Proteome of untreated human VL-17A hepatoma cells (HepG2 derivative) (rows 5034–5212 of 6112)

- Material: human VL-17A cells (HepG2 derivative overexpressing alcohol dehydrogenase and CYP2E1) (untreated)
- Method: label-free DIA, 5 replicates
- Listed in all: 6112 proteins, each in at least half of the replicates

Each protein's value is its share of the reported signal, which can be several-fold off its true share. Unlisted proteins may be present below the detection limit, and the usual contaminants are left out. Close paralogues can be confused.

{"rank": 5034, "gene": "TCF25", "accession": "Q9BQ70", "protein_name": "Ribosome quality control complex subunit TCF25", "amount (ppm)": 8.3}
{"rank": 5035, "gene": "RAB11FIP3", "accession": "O75154", "protein_name": "Rab11 family-interacting protein 3", "amount (ppm)": 8.3}
{"rank": 5036, "gene": "ELL2", "accession": "O00472", "protein_name": "RNA polymerase II elongation factor ELL2", "amount (ppm)": 8.2}
{"rank": 5037, "gene": "INTS5", "accession": "Q6P9B9", "protein_name": "Integrator complex subunit 5", "amount (ppm)": 8.2}
{"rank": 5038, "gene": "SLC25A11", "accession": "Q02978", "protein_name": "Mitochondrial 2-oxoglutarate/malate carrier protein", "amount (ppm)": 8.2}
{"rank": 5039, "gene": "CKMT2", "accession": "P17540", "protein_name": "Creatine kinase S-type, mitochondrial", "amount (ppm)": 8.2}
{"rank": 5040, "gene": "CTU1", "accession": "Q7Z7A3", "protein_name": "Cytoplasmic tRNA 2-thiolation protein 1", "amount (ppm)": 8.2}
{"rank": 5041, "gene": "GTPBP6", "accession": "O43824", "protein_name": "Putative GTP-binding protein 6", "amount (ppm)": 8.2}
{"rank": 5042, "gene": "RIN1", "accession": "Q13671", "protein_name": "Ras and Rab interactor 1", "amount (ppm)": 8.2}
{"rank": 5043, "gene": "PRIM2", "accession": "P49643", "protein_name": "DNA primase large subunit", "amount (ppm)": 8.2}
{"rank": 5044, "gene": "MMACHC", "accession": "Q9Y4U1", "protein_name": "Cyanocobalamin reductase / alkylcobalamin dealkylase", "amount (ppm)": 8.2}
{"rank": 5045, "gene": "CLIC3", "accession": "O95833", "protein_name": "Chloride intracellular channel protein 3", "amount (ppm)": 8.2}
{"rank": 5046, "gene": "SDHAF3", "accession": "Q9NRP4", "protein_name": "Succinate dehydrogenase assembly factor 3, mitochondrial", "amount (ppm)": 8.2}
{"rank": 5047, "gene": "RBKS", "accession": "Q9H477", "protein_name": "Ribokinase", "amount (ppm)": 8.2}
{"rank": 5048, "gene": "CD55", "accession": "P08174", "protein_name": "Complement decay-accelerating factor", "amount (ppm)": 8.2}
{"rank": 5049, "gene": "PTGR1", "accession": "Q14914", "protein_name": "Prostaglandin reductase 1", "amount (ppm)": 8.2}
{"rank": 5050, "gene": "MYH7B", "accession": "A7E2Y1", "protein_name": "Myosin-7B", "amount (ppm)": 8.2}
{"rank": 5051, "gene": "INO80B", "accession": "Q9C086", "protein_name": "INO80 complex subunit B", "amount (ppm)": 8.2}
{"rank": 5052, "gene": "TNIP2", "accession": "Q8NFZ5", "protein_name": "TNFAIP3-interacting protein 2", "amount (ppm)": 8.2}
{"rank": 5053, "gene": "COPS5", "accession": "Q92905", "protein_name": "COP9 signalosome complex subunit 5", "amount (ppm)": 8.1}
{"rank": 5054, "gene": "ATXN1L", "accession": "P0C7T5", "protein_name": "Ataxin-1-like", "amount (ppm)": 8.1}
{"rank": 5055, "gene": "MARVELD2", "accession": "Q8N4S9", "protein_name": "MARVEL domain-containing protein 2", "amount (ppm)": 8.1}
{"rank": 5056, "gene": "SMG6", "accession": "Q86US8", "protein_name": "Telomerase-binding protein EST1A", "amount (ppm)": 8.1}
{"rank": 5057, "gene": "CAVIN1", "accession": "Q6NZI2", "protein_name": "Caveolae-associated protein 1", "amount (ppm)": 8.1}
{"rank": 5058, "gene": "ZNF281", "accession": "Q9Y2X9", "protein_name": "Zinc finger protein 281", "amount (ppm)": 8.1}
{"rank": 5059, "gene": "UBR1", "accession": "Q8IWV7", "protein_name": "E3 ubiquitin-protein ligase UBR1", "amount (ppm)": 8.1}
{"rank": 5060, "gene": "DPY19L3", "accession": "Q6ZPD9", "protein_name": "Protein C-mannosyl-transferase DPY19L3", "amount (ppm)": 8.1}
{"rank": 5061, "gene": "STRN4", "accession": "Q9NRL3", "protein_name": "Striatin-4", "amount (ppm)": 8.1}
{"rank": 5062, "gene": "STX3", "accession": "Q13277", "protein_name": "Syntaxin-3", "amount (ppm)": 8.1}
{"rank": 5063, "gene": "PLEKHG3", "accession": "A1L390", "protein_name": "Pleckstrin homology domain-containing family G member 3", "amount (ppm)": 8.1}
{"rank": 5064, "gene": "IBTK", "accession": "Q9P2D0", "protein_name": "Inhibitor of Bruton tyrosine kinase", "amount (ppm)": 8.1}
{"rank": 5065, "gene": "ITPR1", "accession": "Q14643", "protein_name": "Inositol 1,4,5-trisphosphate-gated calcium channel ITPR1", "amount (ppm)": 8}
{"rank": 5066, "gene": "SERPINB9", "accession": "P50453", "protein_name": "Serpin B9", "amount (ppm)": 8}
{"rank": 5067, "gene": "LMTK2", "accession": "Q8IWU2", "protein_name": "Serine/threonine-protein kinase LMTK2", "amount (ppm)": 8}
{"rank": 5068, "gene": "SELENON", "accession": "Q9NZV5", "protein_name": "Selenoprotein N", "amount (ppm)": 8}
{"rank": 5069, "gene": "ZNF280C", "accession": "Q8ND82", "protein_name": "Zinc finger protein 280C", "amount (ppm)": 8}
{"rank": 5070, "gene": "ERCC4", "accession": "Q92889", "protein_name": "DNA repair endonuclease XPF", "amount (ppm)": 8}
{"rank": 5071, "gene": "RPA2", "accession": "P15927", "protein_name": "Replication protein A 32 kDa subunit", "amount (ppm)": 8}
{"rank": 5072, "gene": "TEX2", "accession": "Q8IWB9", "protein_name": "Testis-expressed protein 2", "amount (ppm)": 8}
{"rank": 5073, "gene": "UBE2J2", "accession": "Q8N2K1", "protein_name": "Ubiquitin-conjugating enzyme E2 J2", "amount (ppm)": 8}
{"rank": 5074, "gene": "NSMCE4A", "accession": "Q9NXX6", "protein_name": "Non-structural maintenance of chromosomes element 4 homolog A", "amount (ppm)": 8}
{"rank": 5075, "gene": "ADH1B", "accession": "P00325", "protein_name": "All-trans-retinol dehydrogenase [NAD(+)] ADH1B", "amount (ppm)": 8}
{"rank": 5076, "gene": "BOD1", "accession": "Q96IK1", "protein_name": "Biorientation of chromosomes in cell division protein 1", "amount (ppm)": 8}
{"rank": 5077, "gene": "SLC12A2", "accession": "P55011", "protein_name": "Solute carrier family 12 member 2", "amount (ppm)": 8}
{"rank": 5078, "gene": "ABHD4", "accession": "Q8TB40", "protein_name": "(Lyso)-N-acylphosphatidylethanolamine lipase", "amount (ppm)": 8}
{"rank": 5079, "gene": "DENND4B", "accession": "O75064", "protein_name": "DENN domain-containing protein 4B", "amount (ppm)": 7.9}
{"rank": 5080, "gene": "MAPK9", "accession": "P45984", "protein_name": "Mitogen-activated protein kinase 9", "amount (ppm)": 7.9}
{"rank": 5081, "gene": "BCAP29", "accession": "Q9UHQ4", "protein_name": "B-cell receptor-associated protein 29", "amount (ppm)": 7.9}
{"rank": 5082, "gene": "PRPS2", "accession": "P11908", "protein_name": "Ribose-phosphate pyrophosphokinase 2", "amount (ppm)": 7.9}
{"rank": 5083, "gene": "DMAC2", "accession": "Q9NW81", "protein_name": "Distal membrane-arm assembly complex protein 2", "amount (ppm)": 7.9}
{"rank": 5084, "gene": "SERPINE1", "accession": "P05121", "protein_name": "Plasminogen activator inhibitor 1", "amount (ppm)": 7.9}
{"rank": 5085, "gene": "FBXL15", "accession": "Q9H469", "protein_name": "F-box/LRR-repeat protein 15", "amount (ppm)": 7.9}
{"rank": 5086, "gene": "SYNJ1", "accession": "O43426", "protein_name": "Synaptojanin-1", "amount (ppm)": 7.9}
{"rank": 5087, "gene": "PLEKHG4", "accession": "Q58EX7", "protein_name": "Puratrophin-1", "amount (ppm)": 7.9}
{"rank": 5088, "gene": "RFX1", "accession": "P22670", "protein_name": "MHC class II regulatory factor RFX1", "amount (ppm)": 7.9}
{"rank": 5089, "gene": "IRAK2", "accession": "O43187", "protein_name": "Interleukin-1 receptor-associated kinase-like 2", "amount (ppm)": 7.9}
{"rank": 5090, "gene": "PHETA1", "accession": "Q8N4B1", "protein_name": "Sesquipedalian-1", "amount (ppm)": 7.9}
{"rank": 5091, "gene": "HMGA1", "accession": "P17096", "protein_name": "High mobility group protein HMG-I/HMG-Y", "amount (ppm)": 7.9}
{"rank": 5092, "gene": "PPM1L", "accession": "Q5SGD2", "protein_name": "Protein phosphatase 1L", "amount (ppm)": 7.8}
{"rank": 5093, "gene": "HID1", "accession": "Q8IV36", "protein_name": "Protein HID1", "amount (ppm)": 7.8}
{"rank": 5094, "gene": "WDFY1", "accession": "Q8IWB7", "protein_name": "WD repeat and FYVE domain-containing protein 1", "amount (ppm)": 7.8}
{"rank": 5095, "gene": "JUND", "accession": "P17535", "protein_name": "Transcription factor JunD", "amount (ppm)": 7.8}
{"rank": 5096, "gene": "CHD9", "accession": "Q3L8U1", "protein_name": "Chromodomain-helicase-DNA-binding protein 9", "amount (ppm)": 7.8}
{"rank": 5097, "gene": "BRD7", "accession": "Q9NPI1", "protein_name": "Bromodomain-containing protein 7", "amount (ppm)": 7.8}
{"rank": 5098, "gene": "ZCCHC17", "accession": "Q9NP64", "protein_name": "Zinc finger CCHC domain-containing protein 17", "amount (ppm)": 7.8}
{"rank": 5099, "gene": "HSPG2", "accession": "P98160", "protein_name": "Basement membrane-specific heparan sulfate proteoglycan core protein", "amount (ppm)": 7.8}
{"rank": 5100, "gene": "MTMR14", "accession": "Q8NCE2", "protein_name": "Phosphatidylinositol-3,5-bisphosphate 3-phosphatase MTMR14", "amount (ppm)": 7.8}
{"rank": 5101, "gene": "ACTR5", "accession": "Q9H9F9", "protein_name": "Actin-related protein 5", "amount (ppm)": 7.8}
{"rank": 5102, "gene": "TUBGCP6", "accession": "Q96RT7", "protein_name": "Gamma-tubulin complex component 6", "amount (ppm)": 7.8}
{"rank": 5103, "gene": "SNX30", "accession": "Q5VWJ9", "protein_name": "Sorting nexin-30", "amount (ppm)": 7.8}
{"rank": 5104, "gene": "ERVK3-1", "accession": "B3KNS4", "protein_name": "Endogenous retrovirus group K3 member 1", "amount (ppm)": 7.8}
{"rank": 5105, "gene": "GOLPH3L", "accession": "Q9H4A5", "protein_name": "Golgi phosphoprotein 3-like", "amount (ppm)": 7.7}
{"rank": 5106, "gene": "CCDC167", "accession": "Q9P0B6", "protein_name": "Coiled-coil domain-containing protein 167", "amount (ppm)": 7.7}
{"rank": 5107, "gene": "NELFCD", "accession": "Q8IXH7", "protein_name": "Negative elongation factor C/D", "amount (ppm)": 7.7}
{"rank": 5108, "gene": "PHF2", "accession": "O75151", "protein_name": "Lysine-specific demethylase PHF2", "amount (ppm)": 7.7}
{"rank": 5109, "gene": "CFAP299", "accession": "Q6V702", "protein_name": "Cilia- and flagella-associated protein 299", "amount (ppm)": 7.7}
{"rank": 5110, "gene": "ITPKA", "accession": "P23677", "protein_name": "Inositol-trisphosphate 3-kinase A", "amount (ppm)": 7.7}
{"rank": 5111, "gene": "COL1A2", "accession": "P08123", "protein_name": "Collagen alpha-2(I) chain", "amount (ppm)": 7.7}
{"rank": 5112, "gene": "RIMOC1", "accession": "A6NDU8", "protein_name": "RAB7A-interacting MON1-CCZ1 complex subunit 1", "amount (ppm)": 7.7}
{"rank": 5113, "gene": "DDX39A", "accession": "O00148", "protein_name": "ATP-dependent RNA helicase DDX39A", "amount (ppm)": 7.7}
{"rank": 5114, "gene": "CRTC1", "accession": "Q6UUV9", "protein_name": "CREB-regulated transcription coactivator 1", "amount (ppm)": 7.7}
{"rank": 5115, "gene": "CRYZL1", "accession": "O95825", "protein_name": "Quinone oxidoreductase-like protein 1", "amount (ppm)": 7.7}
{"rank": 5116, "gene": "SUCO", "accession": "Q9UBS9", "protein_name": "SUN domain-containing ossification factor", "amount (ppm)": 7.7}
{"rank": 5117, "gene": "UPRT", "accession": "Q96BW1", "protein_name": "Uracil phosphoribosyltransferase homolog", "amount (ppm)": 7.7}
{"rank": 5118, "gene": "NBR1", "accession": "Q14596", "protein_name": "Next to BRCA1 gene 1 protein", "amount (ppm)": 7.7}
{"rank": 5119, "gene": "PTS", "accession": "Q03393", "protein_name": "6-pyruvoyl tetrahydrobiopterin synthase", "amount (ppm)": 7.7}
{"rank": 5120, "gene": "SYNE2", "accession": "Q8WXH0", "protein_name": "Nesprin-2", "amount (ppm)": 7.7}
{"rank": 5121, "gene": "ENOPH1", "accession": "Q9UHY7", "protein_name": "Enolase-phosphatase E1", "amount (ppm)": 7.7}
{"rank": 5122, "gene": "MTARC2", "accession": "Q969Z3", "protein_name": "Mitochondrial amidoxime reducing component 2", "amount (ppm)": 7.6}
{"rank": 5123, "gene": "MTRF1", "accession": "O75570", "protein_name": "Peptide chain release factor 1, mitochondrial", "amount (ppm)": 7.6}
{"rank": 5124, "gene": "MAP3K4", "accession": "Q9Y6R4", "protein_name": "Mitogen-activated protein kinase kinase kinase 4", "amount (ppm)": 7.6}
{"rank": 5125, "gene": "IFNGR1", "accession": "P15260", "protein_name": "Interferon gamma receptor 1", "amount (ppm)": 7.6}
{"rank": 5126, "gene": "UGT2B10", "accession": "P36537", "protein_name": "UDP-glucuronosyltransferase 2B10", "amount (ppm)": 7.6}
{"rank": 5127, "gene": "URB2", "accession": "Q14146", "protein_name": "Unhealthy ribosome biogenesis protein 2 homolog", "amount (ppm)": 7.6}
{"rank": 5128, "gene": "NUCKS1", "accession": "Q9H1E3", "protein_name": "Nuclear ubiquitous casein and cyclin-dependent kinase substrate 1", "amount (ppm)": 7.6}
{"rank": 5129, "gene": "DDX55", "accession": "Q8NHQ9", "protein_name": "ATP-dependent RNA helicase DDX55", "amount (ppm)": 7.6}
{"rank": 5130, "gene": "SPATS2", "accession": "Q86XZ4", "protein_name": "Spermatogenesis-associated serine-rich protein 2", "amount (ppm)": 7.6}
{"rank": 5131, "gene": "SPG11", "accession": "Q96JI7", "protein_name": "Spatacsin", "amount (ppm)": 7.6}
{"rank": 5132, "gene": "NDUFAF5", "accession": "Q5TEU4", "protein_name": "Arginine-hydroxylase NDUFAF5, mitochondrial", "amount (ppm)": 7.6}
{"rank": 5133, "gene": "PTPN3", "accession": "P26045", "protein_name": "Tyrosine-protein phosphatase non-receptor type 3", "amount (ppm)": 7.6}
{"rank": 5134, "gene": "DDX59", "accession": "Q5T1V6", "protein_name": "Probable ATP-dependent RNA helicase DDX59", "amount (ppm)": 7.5}
{"rank": 5135, "gene": "FKRP", "accession": "Q9H9S5", "protein_name": "Ribitol 5-phosphate transferase FKRP", "amount (ppm)": 7.5}
{"rank": 5136, "gene": "USP3", "accession": "Q9Y6I4", "protein_name": "Ubiquitin carboxyl-terminal hydrolase 3", "amount (ppm)": 7.5}
{"rank": 5137, "gene": "OFD1", "accession": "O75665", "protein_name": "Centriole and centriolar satellite protein OFD1", "amount (ppm)": 7.5}
{"rank": 5138, "gene": "ARL2BP", "accession": "Q9Y2Y0", "protein_name": "ADP-ribosylation factor-like protein 2-binding protein", "amount (ppm)": 7.5}
{"rank": 5139, "gene": "SETMAR", "accession": "Q53H47", "protein_name": "Histone-lysine N-methyltransferase SETMAR", "amount (ppm)": 7.5}
{"rank": 5140, "gene": "CPEB4", "accession": "Q17RY0", "protein_name": "Cytoplasmic polyadenylation element-binding protein 4", "amount (ppm)": 7.5}
{"rank": 5141, "gene": "DBR1", "accession": "Q9UK59", "protein_name": "Lariat debranching enzyme", "amount (ppm)": 7.5}
{"rank": 5142, "gene": "TOMM20", "accession": "Q15388", "protein_name": "Mitochondrial import receptor subunit TOM20 homolog", "amount (ppm)": 7.5}
{"rank": 5143, "gene": "HNRNPCL3/HNRNPCL1/HNRNPCL4", "accession": "B7ZW38", "protein_name": "Heterogeneous nuclear ribonucleoprotein C-like 3", "amount (ppm)": 7.5}
{"rank": 5144, "gene": "SESTD1", "accession": "Q86VW0", "protein_name": "SEC14 domain and spectrin repeat-containing protein 1", "amount (ppm)": 7.5}
{"rank": 5145, "gene": "PRDM2", "accession": "Q13029", "protein_name": "PR domain zinc finger protein 2", "amount (ppm)": 7.5}
{"rank": 5146, "gene": "FLVCR1", "accession": "Q9Y5Y0", "protein_name": "Choline/ethanolamine transporter FLVCR1", "amount (ppm)": 7.5}
{"rank": 5147, "gene": "HBS1L", "accession": "Q9Y450", "protein_name": "HBS1-like protein", "amount (ppm)": 7.5}
{"rank": 5148, "gene": "EMSY", "accession": "Q7Z589", "protein_name": "BRCA2-interacting transcriptional repressor EMSY", "amount (ppm)": 7.5}
{"rank": 5149, "gene": "RGS12", "accession": "O14924", "protein_name": "Regulator of G-protein signaling 12", "amount (ppm)": 7.5}
{"rank": 5150, "gene": "BNIP3", "accession": "Q12983", "protein_name": "BCL2/adenovirus E1B 19 kDa protein-interacting protein 3", "amount (ppm)": 7.5}
{"rank": 5151, "gene": "BAG4", "accession": "O95429", "protein_name": "BAG family molecular chaperone regulator 4", "amount (ppm)": 7.4}
{"rank": 5152, "gene": "CHKA", "accession": "P35790", "protein_name": "Choline kinase alpha", "amount (ppm)": 7.4}
{"rank": 5153, "gene": "RIOX2", "accession": "Q8IUF8", "protein_name": "Ribosomal oxygenase 2", "amount (ppm)": 7.4}
{"rank": 5154, "gene": "PTPRU", "accession": "Q92729", "protein_name": "Receptor-type tyrosine-protein phosphatase U", "amount (ppm)": 7.4}
{"rank": 5155, "gene": "ERAP1", "accession": "Q9NZ08", "protein_name": "Endoplasmic reticulum aminopeptidase 1", "amount (ppm)": 7.4}
{"rank": 5156, "gene": "TCEANC2", "accession": "Q96MN5", "protein_name": "Transcription elongation factor A N-terminal and central domain-containing protein 2", "amount (ppm)": 7.4}
{"rank": 5157, "gene": "LMF2", "accession": "Q9BU23", "protein_name": "Lipase maturation factor 2", "amount (ppm)": 7.4}
{"rank": 5158, "gene": "ERI1", "accession": "Q8IV48", "protein_name": "3'-5' exoribonuclease 1", "amount (ppm)": 7.4}
{"rank": 5159, "gene": "RPS6KC1", "accession": "Q96S38", "protein_name": "Ribosomal protein S6 kinase delta-1", "amount (ppm)": 7.4}
{"rank": 5160, "gene": "CNOT7", "accession": "Q9UIV1", "protein_name": "CCR4-NOT transcription complex subunit 7", "amount (ppm)": 7.4}
{"rank": 5161, "gene": "SNRNP48", "accession": "Q6IEG0", "protein_name": "U11/U12 small nuclear ribonucleoprotein 48 kDa protein", "amount (ppm)": 7.4}
{"rank": 5162, "gene": "BLM", "accession": "P54132", "protein_name": "RecQ-like DNA helicase BLM", "amount (ppm)": 7.4}
{"rank": 5163, "gene": "WBP2", "accession": "Q969T9", "protein_name": "WW domain-binding protein 2", "amount (ppm)": 7.4}
{"rank": 5164, "gene": "ELP6", "accession": "Q0PNE2", "protein_name": "Elongator complex protein 6", "amount (ppm)": 7.3}
{"rank": 5165, "gene": "NFATC3", "accession": "Q12968", "protein_name": "Nuclear factor of activated T-cells, cytoplasmic 3", "amount (ppm)": 7.3}
{"rank": 5166, "gene": "COPS6", "accession": "Q7L5N1", "protein_name": "COP9 signalosome complex subunit 6", "amount (ppm)": 7.3}
{"rank": 5167, "gene": "ZFP36L1", "accession": "Q07352", "protein_name": "mRNA decay activator protein ZFP36L1", "amount (ppm)": 7.3}
{"rank": 5168, "gene": "TRAPPC8", "accession": "Q9Y2L5", "protein_name": "Trafficking protein particle complex subunit 8", "amount (ppm)": 7.3}
{"rank": 5169, "gene": "LIMK2", "accession": "P53671", "protein_name": "LIM domain kinase 2", "amount (ppm)": 7.3}
{"rank": 5170, "gene": "ZNHIT3", "accession": "Q15649", "protein_name": "Zinc finger HIT domain-containing protein 3", "amount (ppm)": 7.3}
{"rank": 5171, "gene": "WDR73", "accession": "Q6P4I2", "protein_name": "Integrator complex assembly factor WDR73", "amount (ppm)": 7.3}
{"rank": 5172, "gene": "NR5A1", "accession": "Q13285", "protein_name": "Steroidogenic factor 1", "amount (ppm)": 7.3}
{"rank": 5173, "gene": "FARP2", "accession": "H7C3M7", "protein_name": "FERM, ARHGEF and pleckstrin domain-containing protein 2", "amount (ppm)": 7.3}
{"rank": 5174, "gene": "DGKA", "accession": "P23743", "protein_name": "Diacylglycerol kinase alpha", "amount (ppm)": 7.3}
{"rank": 5175, "gene": "RBM4B", "accession": "Q9BQ04", "protein_name": "RNA-binding protein 4B", "amount (ppm)": 7.3}
{"rank": 5176, "gene": "TRIB3", "accession": "Q96RU7", "protein_name": "Tribbles homolog 3", "amount (ppm)": 7.3}
{"rank": 5177, "gene": "SH3RF1", "accession": "Q7Z6J0", "protein_name": "E3 ubiquitin-protein ligase SH3RF1", "amount (ppm)": 7.2}
{"rank": 5178, "gene": "TOR1B", "accession": "O14657", "protein_name": "Torsin-1B", "amount (ppm)": 7.2}
{"rank": 5179, "gene": "ZFHX3", "accession": "Q15911", "protein_name": "Zinc finger homeobox protein 3", "amount (ppm)": 7.2}
{"rank": 5180, "gene": "GPATCH3", "accession": "Q96I76", "protein_name": "G patch domain-containing protein 3", "amount (ppm)": 7.2}
{"rank": 5181, "gene": "VPS37B", "accession": "Q9H9H4", "protein_name": "Vacuolar protein sorting-associated protein 37B", "amount (ppm)": 7.2}
{"rank": 5182, "gene": "BIRC6", "accession": "Q9NR09", "protein_name": "Dual E2 ubiquitin-conjugating enzyme/E3 ubiquitin-protein ligase BIRC6", "amount (ppm)": 7.2}
{"rank": 5183, "gene": "TRUB2", "accession": "O95900", "protein_name": "Pseudouridylate synthase TRUB2, mitochondrial", "amount (ppm)": 7.2}
{"rank": 5184, "gene": "GLMN", "accession": "Q92990", "protein_name": "Glomulin", "amount (ppm)": 7.2}
{"rank": 5185, "gene": "GALK2", "accession": "Q01415", "protein_name": "N-acetylgalactosamine kinase", "amount (ppm)": 7.2}
{"rank": 5186, "gene": "VNN1", "accession": "O95497", "protein_name": "Pantetheinase", "amount (ppm)": 7.2}
{"rank": 5187, "gene": "GKAP1", "accession": "Q5VSY0", "protein_name": "G kinase-anchoring protein 1", "amount (ppm)": 7.2}
{"rank": 5188, "gene": "CENPS", "accession": "Q8N2Z9", "protein_name": "Centromere protein S", "amount (ppm)": 7.2}
{"rank": 5189, "gene": "RNASE4", "accession": "P34096", "protein_name": "Ribonuclease 4", "amount (ppm)": 7.2}
{"rank": 5190, "gene": "CEP350", "accession": "Q5VT06", "protein_name": "Centrosome-associated protein 350", "amount (ppm)": 7.2}
{"rank": 5191, "gene": "UBE2E1", "accession": "P51965", "protein_name": "Ubiquitin-conjugating enzyme E2 E1", "amount (ppm)": 7.2}
{"rank": 5192, "gene": "RUNX1", "accession": "Q01196", "protein_name": "Runt-related transcription factor 1", "amount (ppm)": 7.2}
{"rank": 5193, "gene": "PIK3R4", "accession": "Q99570", "protein_name": "Phosphoinositide 3-kinase regulatory subunit 4", "amount (ppm)": 7.2}
{"rank": 5194, "gene": "NDUFAF1", "accession": "Q9Y375", "protein_name": "Complex I intermediate-associated protein 30, mitochondrial", "amount (ppm)": 7.1}
{"rank": 5195, "gene": "VPS13A", "accession": "Q96RL7", "protein_name": "Intermembrane lipid transfer protein VPS13A", "amount (ppm)": 7.1}
{"rank": 5196, "gene": "MSL1", "accession": "Q68DK7", "protein_name": "Male-specific lethal 1 homolog", "amount (ppm)": 7.1}
{"rank": 5197, "gene": "SNAPC5", "accession": "O75971", "protein_name": "snRNA-activating protein complex subunit 5", "amount (ppm)": 7.1}
{"rank": 5198, "gene": "RAD54L2", "accession": "Q9Y4B4", "protein_name": "Helicase ARIP4", "amount (ppm)": 7.1}
{"rank": 5199, "gene": "BAP1", "accession": "Q92560", "protein_name": "Ubiquitin carboxyl-terminal hydrolase BAP1", "amount (ppm)": 7.1}
{"rank": 5200, "gene": "STK38L", "accession": "Q9Y2H1", "protein_name": "Serine/threonine-protein kinase 38-like", "amount (ppm)": 7.1}
{"rank": 5201, "gene": "KDM6A", "accession": "O15550", "protein_name": "Lysine-specific demethylase 6A", "amount (ppm)": 7.1}
{"rank": 5202, "gene": "FAM3A", "accession": "P98173", "protein_name": "Protein FAM3A", "amount (ppm)": 7.1}
{"rank": 5203, "gene": "EPC1", "accession": "Q9H2F5", "protein_name": "Enhancer of polycomb homolog 1", "amount (ppm)": 7.1}
{"rank": 5204, "gene": "PIBF1", "accession": "Q8WXW3", "protein_name": "Progesterone-induced-blocking factor 1", "amount (ppm)": 7}
{"rank": 5205, "gene": "GPRC5C", "accession": "Q9NQ84", "protein_name": "G-protein coupled receptor family C group 5 member C", "amount (ppm)": 7}
{"rank": 5206, "gene": "FAM111B", "accession": "Q6SJ93", "protein_name": "Serine protease FAM111B", "amount (ppm)": 7}
{"rank": 5207, "gene": "TTI2", "accession": "Q6NXR4", "protein_name": "TELO2-interacting protein 2", "amount (ppm)": 7}
{"rank": 5208, "gene": "MED30", "accession": "Q96HR3", "protein_name": "Mediator of RNA polymerase II transcription subunit 30", "amount (ppm)": 7}
{"rank": 5209, "gene": "CCDC117", "accession": "Q8IWD4", "protein_name": "Coiled-coil domain-containing protein 117", "amount (ppm)": 7}
{"rank": 5210, "gene": "CDA", "accession": "P32320", "protein_name": "Cytidine deaminase", "amount (ppm)": 7}
{"rank": 5211, "gene": "VPS25", "accession": "Q9BRG1", "protein_name": "Vacuolar protein-sorting-associated protein 25", "amount (ppm)": 7}
{"rank": 5212, "gene": "METTL15", "accession": "A6NJ78", "protein_name": "12S rRNA N(4)-cytidine methyltransferase METTL15", "amount (ppm)": 7}